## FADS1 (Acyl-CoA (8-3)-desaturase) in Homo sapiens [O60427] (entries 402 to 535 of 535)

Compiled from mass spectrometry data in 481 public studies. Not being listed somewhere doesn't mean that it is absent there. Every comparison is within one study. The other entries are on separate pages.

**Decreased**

- 5 µM FRB44 vs untreated, in patient-derived GNS166 glioma stem cells cultured as adherent neural stem cell cultures: 1.6-fold (n=4)
- 5 µM FRB56 vs untreated, in patient-derived GNS166 glioma stem cells cultured as adherent neural stem cell cultures: 1.9-fold (n=4)
- gefitinib-resistant HCC827/GR vs parental HCC827, in human HCC827 lung adenocarcinoma cells: 2.5-fold (n=3)
- BI03058451 (1 µM, 24 h) vs DMSO, in human HEK293 cells: 2-fold (n=3)
- cycloheximide (100 µg/ml, 24 h) vs DMSO, in human HEK293 cells: 2-fold (n=3)
- CC-885 (1 µM, 24 h) vs DMSO, in human HEK293 cells: 1.8-fold (n=3)
- COX6B1 knockout vs wild type, in human HEK293 cells: 6-fold (n=3)
- ATP5F1B knockout vs wild type, in human HEK293 cells: 2.2-fold (n=3)
- SDHA knockout vs control, in human HEK293 cells: 1.7-fold (n=3)
- hypoxia (1% O2, 1 week) vs normoxia (21% O2), in human HEK293 wild-type cells: 2.5-fold (n=3)
- chronic heat stress 39 °C for 4 days vs 37 °C, Hsp90β knockout, in human HEK293T cells: 1.6-fold (n=3)
- DMAC1 knockout vs wild type, in human HEK293T cells: 4.8-fold (n=3)
- NDUFS2 knockout vs wild type, in human HEK293T cells: 1.9-fold (n=3)
- PNPLA3-I148M vs wild-type PNPLA3, in human Hep3B hepatoma cells with endogenous PNPLA3 (HiBiT-tagged): 1.5-fold (n=8)
- PNPLA3-I148M vs wild-type PNPLA3, both treated with oleic acid for 16 h, in human Hep3B hepatoma cells with endogenous PNPLA3 (HiBiT-tagged): 1.3-fold (n=8)
- diclofenac plus interleukin-6 vs interleukin-6 alone, in human HepG2 hepatoma cells: 2.6-fold (n=3)
- diclofenac vs DMSO vehicle, in human HepG2 hepatoma cells: 2.7-fold (n=3)
- simvastatin (25 µM, 48 h) vs vehicle control, in human HepG2 cells: 2.2-fold (n=3, technical repeats)
- vaccinia virus 18 h vs 18 h mock, in human HFFF-TERT fibroblasts: 1.5-fold (n=3)
- sodium butyrate (0.5 mM, 5 days) vs undifferentiated, in human HL-60 clone 15 cells: 2.9-fold (n=4)
- sodium butyrate plus IL-5 (5 days) vs undifferentiated, in human HL-60 clone 15 cells: 2.3-fold (n=4)
- narciclasine (24 h) vs DMSO, in human HMC3 microglial cells: 1.5-fold (n=3)
- elesclomol with CuCl2 vs vehicle (DMSO), in human HT-1080 fibrosarcoma cells: 1.4-fold (n=3)
- NCGC-6782 (1 µM, 24 h) vs DMSO, in human HT-1080 cells: 1.6-fold (n=4)
- PSTK knockout vs wild type, both treated with BSO, in human HT-1080 cells: 1.8-fold (n=5)
- Zika virus infection vs mock, in empty-vector control cells, in human Huh7.5 hepatoma cells transduced with lentivirus: 11-fold (n=4)
- dengue virus 2 infection vs mock, in empty-vector control cells, in human Huh7.5 hepatoma cells transduced with lentivirus: 4.9-fold (n=5)
- interferon gamma vs untreated, in cultured human umbilical vein endothelial cells: 2.7-fold (n=3)
- DMAG-17 (3 days) vs untreated, in proliferative early-passage human IMR90 lung fibroblasts: 1.6-fold (n=3)
- hydrogen peroxide (2 h, lysed 24 h later) vs untreated, in proliferative early-passage human IMR90 lung fibroblasts: 1.5-fold (n=3)
- induced hepatocytes vs iPSCs, both control, in induced hepatocytes differentiated from human iPSCs in culture vs human induced pluripotent stem cells: 2.7-fold (n=5)
- day 4 vs day 0 of neuronal differentiation, in H9 human embryonic stem cells differentiating into induced neurons by NGN2 induction: 2.2-fold (n=2)
- day 6 vs day 0 of neuronal differentiation, in H9 human embryonic stem cells differentiating into induced neurons by NGN2 induction: 1.7-fold (n=2)
- day 15 vs day 9 of differentiation, in human iPSC-derived NGN2-induced glial-free excitatory neurons (igNeurons) differentiated from iPSCs: 2.5-fold (n=3)
- day 40 neurons vs undifferentiated iPSCs, in human iPSC-derived NGN2-induced glial-free excitatory neurons (igNeurons) differentiated from iPSCs: 2.8-fold (n=3)
- day 60 vs day 5 of maturation, cTnC D65A mutant, in human iPSC-derived cardiomyocytes: 7.6-fold (n=3)
- iPSC-derived endothelial cells (day 21) vs undifferentiated iPSCs, in human iPSC-derived endothelial cells vs human induced pluripotent stem cells: 2.7-fold (n=3)
- day 17 of differentiation vs day 0, in human induced pluripotent stem cells differentiated into keratinocytes in culture: 4.4-fold (n=5)
- day 7 of neuronal differentiation vs undifferentiated iPSCs, in human KOLF2.1J iPSCs differentiated into neurons in culture: 2.2-fold (n=5)
- day 10 of neuronal differentiation vs undifferentiated iPSCs, in human KOLF2.1J iPSCs differentiated into neurons in culture: 3.6-fold (n=5)
- day 14 of neuronal differentiation vs undifferentiated iPSCs, in human KOLF2.1J iPSCs differentiated into neurons in culture: 4.5-fold (n=5)
- day 21 of neuronal differentiation vs undifferentiated iPSCs, in human KOLF2.1J iPSCs differentiated into neurons in culture: 4.4-fold (n=5)
- day 28 of neuronal differentiation vs undifferentiated iPSCs, in human KOLF2.1J iPSCs differentiated into neurons in culture: 4.5-fold (n=5)
- H1N1 (MOI 5, 48 h) vs mock infection, in human iPSC-derived (KOLF2.1J) neurons differentiated for 21 days: 1.8-fold (n=3)
- H1N1 (MOI 5, 5 days) vs mock infection, in human iPSC-derived (KOLF2.1J) neurons differentiated for 21 days: 2.2-fold (n=3)
- RNF19B activation vs non-targeting control, both after CTL019 CAR-T cells, in human JeKo-1 mantle cell lymphoma cells with CRISPR activation: 2.7-fold (n=3)
- erdafitinib-resistant vs parental, in human JMSU1 bladder cancer cells: 1.5-fold (n=3)
- PMA vs untreated, in SNORD127-inactivated cells, in human K562 cells with SNORD127 gene inactivated: 1.9-fold (n=3)
- PMA vs untreated, in SNORD91A-inactivated cells, in human K562 cells with SNORD91A gene inactivated: 1.6-fold (n=4)
- MYLIP knockdown vs non-targeting control, in lysosomes isolated by Lyso-IP from human K562 CRISPRi cells (total lysosomal extract): 1.9-fold (n=3)
- imatinib-resistant ImR vs parental K562, both drug-free, in human K562 chronic myeloid leukemia cells and their imatinib-resistant derivative ImR: 1.5-fold (n=4)
- differentiation day 1 (24 h) vs proliferating myoblasts (day -1), in immortalized human KM155C25 skeletal muscle satellite cells: 1.6-fold (n=3)
- differentiation day 2 (48 h) vs proliferating myoblasts (day -1), in immortalized human KM155C25 skeletal muscle satellite cells: 1.5-fold (n=3)
- compound T (48 h) vs DMSO, in human LNCaP cells: 5-fold (n=3)
- CL1-5 cell line vs CL1-0 cell line, in membrane proteins from human lung adenocarcinoma cell lines: 2.8-fold (n=3)
- STARD7 shRNA knockdown vs control shRNA, in human MCF7 breast cancer cells: 3.7-fold (n=3)
- tamoxifen-resistant (TAMR) vs parental, both serum-starved and unstimulated, in human MCF7 breast cancer cells: 1.8-fold (n=3)
- IFNγ (250 U/ml, 48 h) vs untreated, in human MD55A3 melanoma cells: quantified only in Untreated (n=2)
- BMH-21 (18 h) vs untreated, in human MDA-MB-231 breast cancer cells: 1.5-fold (n=5)
- TR-57 (150 nM, 48 h) vs DMSO vehicle, in human MDA-MB-231 triple-negative breast cancer cells: 2.3-fold (n=11)
- doxycycline-induced CTTN knockdown vs uninduced, in Mel-167 circulating melanoma tumor cell line with doxycycline-inducible CTTN shRNA: 2.9-fold (n=3)
- doxycycline-induced EWSR1-FLI1 knockdown vs untreated, in human MHH-ES-1 Ewing sarcoma cells with doxycycline-inducible EWSR1-FLI1 shRNA: 2.4-fold (n=3)
- 100 nM crenolanib vs DMSO control, in human MOLM-14 acute myeloid leukemia cells: 2.1-fold (n=3)
- crenolanib plus HPI-1 combination vs DMSO control, in human MOLM-14 acute myeloid leukemia cells: 2.1-fold (n=3)
- M1 polarization (LPS + IFN-gamma) vs M2 polarization (IL-4 + IL-13), in in vitro polarized macrophages derived from blood monocytes of healthy donors: 2-fold (n=3)
- IFN-γ (48 h) vs no IFN-γ, both with negative control siRNA, in human NCI-H1944 lung adenocarcinoma cells: 1.5-fold (n=3)
- IFN-γ (48 h) vs no IFN-γ, both with PTP4A1 siRNA, in human NCI-H1944 lung adenocarcinoma cells: 1.3-fold (n=3)
- day 120 vs day 40 in hSYN1::dTomato+ neurons, in hSYN1::dTomato-positive cells FACS-sorted from telencephalic organoids grown from human H9 dual reporter stem cells: 1.8-fold (n=3)
- ALAS1 sgRNA vs scrambled sgRNA, 6 days after doxycycline, in human OCI-AML3 acute myeloid leukemia cells with doxycycline-induced sgRNA expression: 1.9-fold (n=4)
- doxycycline-induced CDS2 knockout vs DMSO vehicle, in human OMM2.5 uveal melanoma cells expressing Cas9 with a doxycycline-inducible CDS2 sgRNA: 1.7-fold (n=3)
- β-boswellic acid (50 µM, 48 h) vs untreated, in human PC-3 prostate cancer cells: 2.2-fold (n=3)
- diclofenac (6 h) vs untreated, in primary human hepatocytes in culture: 3.6-fold (n=3)
- interleukin-6 plus diclofenac vs interleukin-6 alone (6 h), in primary human hepatocytes in culture: 4.2-fold (n=3)
- day 8 vs day 0 of neuronal induction, 2D culture, in human ReNcell neural stem cells differentiated into neurons: 1.6-fold (n=2)
- day 18 vs day 0 of neuronal induction, 2D culture, in human ReNcell neural stem cells differentiated into neurons: 2.2-fold (n=2)
- day 3 vs day 0 of neuronal induction, 3D culture, in human ReNcell neural stem cells differentiated into neurons: 1.8-fold (n=2)
- day 8 vs day 0 of neuronal induction, 3D culture, in human ReNcell neural stem cells differentiated into neurons: 1.8-fold (n=2)
- day 18 vs day 0 of neuronal induction, 3D culture, in human ReNcell neural stem cells differentiated into neurons: 1.4-fold (n=2)
- 10 µM TBBPA vs DMSO (4 days), in in vitro differentiated human SGBS adipocytes: 11-fold (n=4)
- 10 µM TCBPA vs DMSO (4 days), in in vitro differentiated human SGBS adipocytes: 5.4-fold (n=4)
- rosiglitazone vs DMSO (8 days), in in vitro differentiated human SGBS adipocytes: 2-fold (n=3)
- 10 µM TBBPA vs DMSO (8 days), in in vitro differentiated human SGBS adipocytes: 37-fold (n=4)
- 10 µM TCBPA vs DMSO (8 days), in in vitro differentiated human SGBS adipocytes: 11-fold (n=4)
- differentiation for 10 days vs undifferentiated, wild type, in human SH-SY5Y neuroblastoma cells: 6.2-fold (n=3)
- doxycycline-induced EWSR1-FLI1 knockdown vs untreated, in human SK-ES-1 Ewing sarcoma cells with doxycycline-inducible EWSR1-FLI1 shRNA: 1.6-fold (n=3)
- CDS2 knockout vs control sgRNA, in human SK-MEL-2 melanoma cells: 2.6-fold (n=4)
- acidic pH 6.4 vs pH 7.4, both in hypoxia, in human SW1222 colorectal cancer cells: 2.8-fold (n=3)
- SW620 vs SW480 cells, in human SW620 colorectal adenocarcinoma cells vs human SW480 colorectal adenocarcinoma cells: 1.4-fold (n=3)
- Semliki Forest virus infection vs mock, in human THP-1 cells: 2.1-fold (n=4)
- 40 nM bis-HTE-dd-cGAMP for 18 h vs untreated, in human THP-1 monocytic cells: 2.1-fold (n=4)
- PMA-differentiated M0 macrophages vs undifferentiated THP-1 monocytes, in PMA-differentiated human THP-1 macrophages vs human THP-1 cells: quantified only in THP-1 monocytes (n=3)
- temozolomide for 6 days vs untreated, in human U251 glioblastoma cells under continuous temozolomide treatment: 1.8-fold (n=5)
- temozolomide for 10 days vs untreated, in human U251 glioblastoma cells under continuous temozolomide treatment: 1.7-fold (n=5)
- Nutlin-3a (24 h) vs DMSO, in parental cells, in human U2OS osteosarcoma cells: 1.7-fold (n=10)
- H2O2 (5 min) vs untreated, in chromatin fraction of human U2OS cells: 1.9-fold (n=4)
- H2O2 (20 min) vs untreated, in chromatin fraction of human U2OS cells: 2.5-fold (n=4)
- EL133 vs DMSO, in human U2OS cells: 1.5-fold (n=4)
- prostratin vs untreated, in human U937 promonocytic cells: 1.5-fold (n=3)
- reconditioning with whole blood vs decellularized, in tissue-engineered human veins: 1.3-fold (n=15)
- 100 mM ethanol for 48 h vs untreated, in human VL-17A cells (HepG2 derivative overexpressing alcohol dehydrogenase and CYP2E1): 2.2-fold (n=5)
- aging vs control, in human WI-38 fibroblast cells: 2-fold

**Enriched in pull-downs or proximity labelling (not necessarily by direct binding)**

- HA-SARS-CoV-2 ORF3 pull-down vs control pull-down, in anti-HA pull-downs from human A549 cells expressing HA-tagged viral proteins: 5.4-fold (n=4)
- HA-SARS-CoV-2 NSP6 pull-down vs control pull-down, in anti-HA pull-downs from human A549 cells expressing HA-tagged viral proteins: 23-fold (n=4)
- calnexin-HA pull-down vs untagged-cell pull-down, mock-infected, in anti-HA pull-downs of ER-enriched post-mitochondrial fractions from human A549 cells: quantified only in CNX-HA mock (n=6)
- wild-type envelope pull-down vs control pull-down, in anti-FLAG pull-downs from human HaCaT keratinocytes expressing FLAG-tagged dengue virus envelope protein: 4.5-fold (n=3)
- E273T envelope pull-down vs control pull-down, in anti-FLAG pull-downs from human HaCaT keratinocytes expressing FLAG-tagged dengue virus envelope protein: 7.3-fold (n=3)
- MIB1-APEX2 vs APEX2-mKate, both uninfected, in streptavidin pull-downs of APEX2 proximity-labelled proteins from MIB1 knockout human Hap1 cells stably expressing APEX2 fusion proteins: 2.1-fold (n=3)
- SLC6A8 wild-type pull-down vs GFP alone, in Strep-Tactin pull-downs from human HEK293 Jump-In cells expressing Strep-HA tagged bait: quantified only in SLC6A8 WT (n=2)
- FAM134B BiCAP pull-down vs control vector pull-down, in anti-GFP BiCAP pull-downs from human HEK293T cells co-expressing V1 and V2 constructs: quantified only in FAM134B (n=3)
- FAM134B BiCAP pull-down vs control vector pull-down, both with Torin 1, in anti-GFP BiCAP pull-downs from human HEK293T cells co-expressing V1 and V2 constructs: quantified only in FAM134B Torin (n=3)
- SFB-FAM134B pull-down vs SFB-empty pull-down, both with non-targeting siRNA, in pull-downs of SFB-tagged proteins from human HEK293T cells: quantified only in FAM134B NT (n=3)
- lysosomal APEX2 (LAMP1) vs cytosolic APEX2 (NES), in streptavidin pull-downs of APEX2-biotinylated proteins from human HEK293T cells: 3.2-fold (n=3)
- TOMM22-FLAG pull-down vs empty vector pull-down, in anti-FLAG pull-downs from mitochondria of human HEK293T cells: 3.8-fold (n=4)
- ER-tag anti-HA IP vs control-tag IP, in human HEK293T cells expressing EMC3-mScarlet epitope-tag constructs: 78-fold (n=3)
- PRICKLE2 miniTurboID vs miniTurboID alone, in streptavidin pull-downs of biotinylated proteins from human HEK293 T-REx cells expressing miniTurboID-V5: 3.9-fold (n=5)
- PRICKLE3 miniTurboID vs miniTurboID alone, in streptavidin pull-downs of biotinylated proteins from human HEK293 T-REx cells expressing miniTurboID-V5: 4.6-fold (n=5)
- wild-type envelope pull-down vs control pull-down, in anti-FLAG pull-downs from human Huh7 cells expressing FLAG-tagged dengue virus envelope protein: 7.5-fold (n=3)
- HA-tagged VCP pull-down vs empty-vector control pull-down, mock-infected, in anti-HA pull-downs from human Huh7.5 hepatoma cells: quantified only in VCP mock (n=5)
- 1 µM XO44 probe vs no probe (DMSO only), in XO44 probe pull-downs from human MV4-11 cells: 3.3-fold (n=2)
- 673A-Ald probe pull-down vs DMSO no-probe control, in streptavidin pull-downs from human cells with doxycycline-induced NRAS Q61R expression after 14 days of senescence induction: quantified only in 673A-Ald probe (n=4)
- HILPDA-TurboID pull-down vs NES-TurboID pull-down, in streptavidin pull-downs from human RCC4 clear cell renal carcinoma cells expressing TurboID fusions: quantified only in HILPDA bait (n=2)
- OB-b3 probe (1 µM) vs null probe (20 µM), in biotin-azide Neutravidin pull-downs of photo-crosslinked probe-labelled proteins from human SJSA-1 cells: quantified only in OB-b3 probe (n=4)
- OP-1 probe (10 µM) vs null probe (20 µM), in biotin-azide Neutravidin pull-downs of photo-crosslinked probe-labelled proteins from human SJSA-1 cells: quantified only in OP-1 probe (n=4)
- APEX2-ULK1-K46I vs APEX2 alone, both tethered to mitochondria, in APEX2 proximity-labelling streptavidin pull-downs from human U2OS Flp-In T-REx cells expressing mitochondria-anchored FRB-FIS1: 2.9-fold (n=3)

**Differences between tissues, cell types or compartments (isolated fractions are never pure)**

- fibroblasts vs iPSCs, in Homo sapiens: 1.4-fold higher (n=3)
- foreskin fibroblasts vs H9 embryonic stem cells, in Homo sapiens: 1.9-fold lower (n=3)
- foreskin fibroblasts vs HS980 embryonic stem cells, in Homo sapiens: 2.1-fold lower (n=3)
- microsomes vs cell lysate, in human HEK293T cells expressing cleavable epitope-tagged REEP5: 1.7-fold higher (n=3)
- HepG2 cells vs PH5CH hepatocytes, in Homo sapiens: 2.1-fold lower (n=3)
- HT-29 cells vs iPSCs, in Homo sapiens: 8.5-fold lower (n=3)
- HUVECs vs iPSCs, in Homo sapiens: 8.4-fold lower (n=3)
- MoVes vs small EVs, in extracellular vesicles from human MDA-MB-231 breast cancer cells: 5.9-fold higher (n=3)
- hSYN1::dTomato+ neurons vs SOX2::EGFP+ progenitors at day 40, in Homo sapiens: 1.4-fold lower (n=3)
- RKO cells vs iPSCs, in Homo sapiens: 13-fold lower (n=3)